ZFP36L1 (mRNA decay activator protein ZFP36L1) in Homo sapiens (entries 1 to 185 of 371)

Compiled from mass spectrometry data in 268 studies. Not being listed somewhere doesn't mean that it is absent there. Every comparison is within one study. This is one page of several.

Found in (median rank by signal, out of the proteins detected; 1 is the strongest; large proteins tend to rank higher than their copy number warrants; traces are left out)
luminal progenitor cells: rank 1700 of 5800 (1 study)
bronchial epithelial cells: rank 1400 of 3600 (2 studies, 1200 to 1700)
iPSC-derived midbrain progenitor cells: rank 2000 of 6700 (1 study)
bronchial epithelial cells (Homo sapiens with Severe acute respiratory syndrome coronavirus 2): rank 1800 of 5400 (1 study)
MD55A3 cells: rank 2200 of 7700 (1 study)
keratinocytes: rank 1500 of 3800 (3 studies, 1500 to 2100)
bronchial epithelial cells (Homo sapiens with Severe acute respiratory syndrome-related coronavirus): rank 2000 of 5400 (1 study)
SQ20B cells: rank 1500 of 3200 (1 study)
A-498 cells: rank 2400 of 7400 (1 study)
tonsil: rank 2100 of 5000 (1 study)
SaOS-2 cells: rank 2300 of 5400 (2 studies, 360 to 4200)
SNU-C5 cells (Homo sapiens with Escherichia coli): rank 3100 of 9100 (1 study)
JJN-3 cells: rank 3000 of 8400 (1 study)
MFM223 and MDA-MB-231 cells: rank 2700 of 6900 (1 study)
SUM159PT cells: rank 2700 of 6400 (3 studies, 2300 to 4000)
astrocytes (Homo sapiens with Severe acute respiratory syndrome coronavirus 2): rank 2500 of 5600 (1 study)
low-grade serous ovarian carcinoma cell lines: rank 2500 of 5500 (1 study)
THP-1 macrophages: rank 2400 of 5200 (2 studies, 1900 to 2900)
SK-OV-3 cells: rank 2200 of 4400 (2 studies, 1500 to 3000)
skin fibroblasts: rank 2900 of 7300 (2 studies, 2700 to 3100)
SNU-423 cells: rank 2800 of 6600 (1 study)
Hep3B2.1-7 cells: rank 2800 of 6600 (1 study)
JSQ-3 cells: rank 2000 of 3300 (1 study)
NCI-H1975 cells: rank 3200 of 7900 (1 study)
A431/CCKBR cells: rank 2100 of 3500 (1 study)
SCC61 cells: rank 2000 of 3300 (1 study)
Mast97 cells: rank 3400 of 8700 (1 study)
hTERT RPE-1 cells: rank 3200 of 7800 (2 studies, 2800 to 3600)
kidney tubular epithelial cells: rank 3500 of 9200 (1 study)
head and neck squamous cell carcinoma tumor: rank 3500 of 9200 (1 study)
neural progenitor cells: rank 3200 of 7500 (2 studies, 2500 to 3800)
prostate cancer organoids: rank 3100 of 7100 (1 study)
SW480 and SW620 cells: rank 2200 of 3700 (1 study)
myotubes: rank 2600 of 4800 (1 study)
astrocytes (Homo sapiens with Human immunodeficiency virus 1 with Severe acute respiratory syndrome coronavirus 2): rank 2800 of 5600 (1 study)
RPE1 cells: rank 2000 of 3000 (1 study)
fibroblasts: rank 3100 of 6800 (1 study)
A431 cells: rank 3300 of 8000 (2 studies, 1500 to 5200)
BLM cells: rank 3300 of 7700 (1 study)
IMR-90 cells: rank 3300 of 7500 (1 study)
JHOC-5 cells: rank 3100 of 6900 (2 studies, 2900 to 3400)
dermal fibroblasts: rank 2900 of 5800 (6 studies, 2100 to 5200)
articular chondrocytes: rank 3300 of 7200 (1 study)
myoblasts (Homo sapiens with Zika virus): rank 2200 of 3300 (1 study)
U2OS cells: rank 3400 of 7500 (8 studies, middle half 2200 to 4800)
myoblasts: rank 2300 of 3400 (1 study)
RKO cells: rank 3300 of 7300 (3 studies, 1400 to 3700)
astrocytes: rank 2900 of 5600 (1 study)
cardiac organoids: rank 3300 of 6600 (1 study)
LPS141 cells: rank 3300 of 6600 (1 study)
A2780 cells: rank 3500 of 7300 (1 study)
cerebral organoids: rank 3600 of 7500 (3 studies, 3100 to 5200)
IGROV1 cells: rank 3000 of 5200 (1 study)
HK-2 cells (Homo sapiens with Severe acute respiratory syndrome coronavirus 2): rank 2800 of 4300 (1 study)
proximal tubular epithelial cells: rank 3400 of 6400 (1 study)
Panc 10.05 cells: rank 3100 of 5500 (1 study)
foreskin fibroblasts: rank 3600 of 7200 (1 study)
induced pluripotent stem cells: rank 3800 of 7900 (8 studies, middle half 3400 to 4100)
SNU-C5 cells: rank 3800 of 8000 (1 study)
giant cell tumor of bone cells: rank 3700 of 7000 (1 study)
embryoid bodies: rank 3700 of 7200 (1 study)
PC-3 cells: rank 3900 of 7700 (2 studies, 3600 to 4100)
renal proximal tubular epithelial cells: rank 3800 of 7500 (1 study)
iPSC-derived midbrain dopaminergic neurons: rank 3600 of 6800 (2 studies, 3300 to 3900)
iPSC-derived retinal pigment epithelium: rank 3800 of 7600 (1 study)
renal proximal tubular epithelial cells (Homo sapiens with BK polyomavirus): rank 3900 of 7500 (1 study)
A549 cells (Homo sapiens with Severe acute respiratory syndrome coronavirus 2): rank 3400 of 6000 (2 studies, 2900 to 4000)
NCI-H2030 cells: rank 4000 of 7900 (1 study)
DAOY cells: rank 3400 of 5900 (2 studies, 2800 to 4100)
mesenchymal stem cells: rank 3700 of 6900 (2 studies, 3300 to 4100)
cholangiocytes: rank 3900 of 7500 (1 study)
SK-MEL-147 cells: rank 4000 of 8000 (1 study)
BT-549 cells: rank 3800 of 7000 (3 studies, 1600 to 4800)
MIA PaCa-2 cells: rank 3600 of 6100 (3 studies, 3500 to 4200)
iPSC-derived macrophages: rank 3900 of 7200 (2 studies, 2100 to 5600)
cancer cell lines: rank 3900 of 7300 (1 study)
lentoid bodies: rank 4300 of 8700 (1 study)
synovial fibroblasts: rank 3600 of 6000 (1 study)
bone marrow mesenchymal stromal cells: rank 3500 of 5800 (1 study)
AGS cells: rank 3400 of 5300 (3 studies, 2700 to 5000)
glioma stem cells: rank 3900 of 7000 (1 study)
SW480 cells: rank 4100 of 7700 (4 studies, 3200 to 4500)
telencephalic organoids: rank 3600 of 5900 (1 study)
SEM cells: rank 4300 of 8100 (1 study)
MCF10A cells: rank 4100 of 7300 (4 studies, 2200 to 5000)
urothelial cells: rank 4100 of 7500 (1 study)
Hs 578T cells: rank 3500 of 5500 (1 study)
T24 cells: rank 4200 of 7700 (2 studies, 3800 to 4600)
iPSC-derived myoblasts: rank 3600 of 5700 (1 study)
monocyte-derived macrophages: rank 3600 of 5700 (2 studies, 3400 to 3900)
blastocyst: rank 3600 of 5800 (1 study)
A549 cells (Homo sapiens with Influenza A virus): rank 4500 of 8800 (2 studies, 3800 to 5300)
SW620 cells: rank 4300 of 7900 (1 study)
1321N1 cells: rank 5100 of 11000 (1 study)
EBC-1 cells: rank 4100 of 7100 (1 study)
HCT116 cells: rank 4300 of 7400 (7 studies, 1900 to 6300)
liver spheroids: rank 3900 of 5900 (1 study)
MDA-MB-231 cells: rank 4000 of 6400 (11 studies, middle half 3100 to 4300)
EGI-1 cells: rank 3800 of 5800 (1 study)
H441 cells: rank 4400 of 7700 (2 studies, 4000 to 4800)
trophectoderm-like cells: rank 4700 of 8600 (1 study)
ARPE-19 cells: rank 4600 of 8300 (1 study)
urothelial cells (Homo sapiens with BK polyomavirus): rank 4400 of 7500 (1 study)
A375 cells: rank 4500 of 8000 (3 studies, 4100 to 4900)
RCC4 cells: rank 4100 of 6300 (1 study)
DU145 cells: rank 4000 of 6200 (2 studies, 3900 to 4200)
iPSC-derived microglia: rank 4100 of 6500 (1 study)
pluripotent stem cells: rank 3800 of 5600 (1 study)
iPSC-derived cardiomyocytes: rank 5400 of 11000 (1 study)
umbilical vein endothelial cells: rank 4100 of 6500 (1 study)
MDA-MB-468 cells: rank 4800 of 8800 (2 studies, 4000 to 5700)
iPSC-derived astrocytes: rank 4300 of 6900 (2 studies, 4100 to 4500)
OVCAR-8 cells: rank 4100 of 6300 (2 studies, 3900 to 4300)
HT-1080 cells: rank 4800 of 8500 (2 studies, 4000 to 5500)
midbrain organoids: rank 4100 of 6300 (1 study)
mesangial cells: rank 4300 of 6800 (1 study)
SKOV3-IP1 cells: rank 4200 of 6300 (1 study)
22Rv1 cells: rank 4600 of 7300 (1 study)
ovarian tumor: rank 5100 of 8900 (1 study)
HEK293T cells: rank 4400 of 6800 (2 studies, 4200 to 4700)
embryonic stem cells: rank 5200 of 9300 (2 studies, 5100 to 5300)
tumor: rank 4300 of 6200 (1 study)
Jurkat cells: rank 4800 of 7800 (2 studies, 4400 to 5200)
Huh7 cells: rank 5300 of 9500 (2 studies, 4400 to 6200)
HFFF-TERT fibroblasts (Homo sapiens with human cytomegalovirus): rank 4600 of 7300 (1 study)
EA.hy926 cells: rank 4800 of 7900 (2 studies, 3600 to 6000)
colorectal tumor: rank 5500 of 10000 (1 study)
OECM-1 cells: rank 4500 of 6700 (1 study)
LX-2 cells: rank 4700 of 7300 (2 studies, 4700 to 4800)
liver endothelial cells: rank 5100 of 8400 (1 study)
HMy2.C1R cells: rank 4900 of 7700 (1 study)
GP2d cells: rank 4600 of 6700 (1 study)
T47D cells: rank 4600 of 6900 (1 study)
THP-1 macrophages (Homo sapiens with Vaccinia virus): rank 4800 of 7200 (1 study)
1BR3-hTERT cells: rank 4800 of 7400 (1 study)
MCF7 cells: rank 4800 of 7300 (2 studies, 4400 to 5200)
bone marrow mesenchymal stem cells: rank 4700 of 7100 (1 study)
osteosarcoma cells: rank 4700 of 7100 (1 study)
SK-MEL-2 cells: rank 5100 of 8000 (1 study)
A549 cells: rank 4900 of 7500 (5 studies, 4300 to 5800)
prostate cancer cells: rank 5600 of 9600 (1 study)
iPSC-derived cardiac cells: rank 4700 of 6800 (1 study)
brain endothelial cells: rank 5300 of 8500 (1 study)
iPSC-derived astrocytes (Homo sapiens with JC polyomavirus): rank 5000 of 7600 (1 study)
aortic endothelial cells: rank 5400 of 8600 (1 study)
RD cells: rank 5100 of 7700 (2 studies, 3400 to 6700)
metastatic pancreatic ductal adenocarcinoma tumor: rank 4800 of 7000 (1 study)
cardiac endothelial cells: rank 5300 of 8400 (1 study)
HEK293 cells: rank 5000 of 7500 (2 studies, 2800 to 7300)
HepG2 cells: rank 5500 of 8900 (2 studies, 4500 to 6500)
blood outgrowth endothelial cells: rank 5400 of 8300 (1 study)
kidney endothelial cells: rank 5400 of 8500 (1 study)
PSN1 cells: rank 5600 of 8900 (1 study)
NCI-H929 cells: rank 5500 of 8500 (1 study)
lung endothelial cells: rank 5500 of 8500 (1 study)
CD4+ T cells: rank 5200 of 7700 (1 study)
GAMG cells: rank 5100 of 7400 (1 study)
iPSC-derived neuronal cells: rank 5300 of 7600 (1 study)
D283 Med cells: rank 5900 of 9600 (1 study)
HUVEC: rank 5700 of 8900 (2 studies, 5600 to 5800)
endothelial colony forming cells: rank 5500 of 8300 (1 study)
BT-20 cells: rank 5500 of 8100 (1 study)
OCI-Ly1 cells: rank 5500 of 7900 (1 study)
lymphoma cell lines: rank 6200 of 9100 (1 study)
LNCaP cells: rank 6100 of 8800 (1 study)
HT-29 cells: rank 6300 of 9100 (3 studies, 4000 to 6300)
LS180 cells: rank 6900 of 11000 (1 study)
SK-MEL-28 cells: rank 7300 of 11000 (1 study)

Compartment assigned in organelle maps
cytosol: SGBS adipocytes, SGBS preadipocytes, A549 cells

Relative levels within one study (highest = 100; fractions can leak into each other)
kidney cancer cell lines 100, soft tissue cancer cell lines 90, pleura cancer cell lines 81, endometrium cancer cell lines 77, down to haematopoietic and lymphoid cancer cell lines 33
BT-549 cells 100, HCC1187 cells 75, HCC70 cells 72, HCC1569 cells 61, down to LCC2 cells 42
BT-20 cells 100, HCC38 cells 59, HCC1419 cells 55, MDA-MB-157 cells 53, down to MCF7 cells 38
RKO cells 100, induced pluripotent stem cells 42, HT-29 cells 29
MHH-CALL-2 cells 100, TMD5 cells 86, Kasumi-9 cells 77, Kasumi-2 cells 74, down to MOLT-4 cells 8
SNU-387 cells 100, SNU-182 cells 75, HuH-6 cells 73, Hep3B cells 55, down to PLC/PRF/5 cells 36
A431 cells 100, NCI-H1975 cells 30, LPS141 cells 27, BLM cells 26, down to K562 cells 7
Panc 10.05 cells 100, MIA PaCa-2 cells 47, SW1990 cells 33, HPAC cells 27, down to PANC-1 cells 5
SNU-387 cells 100, SNU-182 cells 76, Huh-6 cells 75, Hep3B cells 56, down to PLC/PRF/5 cells 37

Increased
riboflavin-deficient vs 1 µM riboflavin medium, 96 h [human A375 melanoma cells]: 2× (n=5)
CR-1-31-B (10 nM, 36 h) vs DMSO [human A375 melanoma cells]: 3× (n=4)
CR-1-31-B (10 nM, 36 h) vs DMSO [BRAF-inhibitor-resistant human A375R melanoma cells selected with PLX4032]: 2.3× (n=4)
NS1 G184R vs NS1 G184 virus (dsRNA-binding mutant, F103/M106 background) [human A549 cells]: quantified only in dsRBD mutant FM G184R (n=6)
TGS1 knockdown vs control shRNA [human acute myeloid leukaemia cells]: 3.9× (n=3)
LPS (24 h) vs untreated [differentiated polarized monolayers of human ARPE-19 cells]: 1.5× (n=3)
EBV infection (2 days) vs uninfected [primary B cells isolated from human peripheral blood and cultured]: 4.9× (n=3)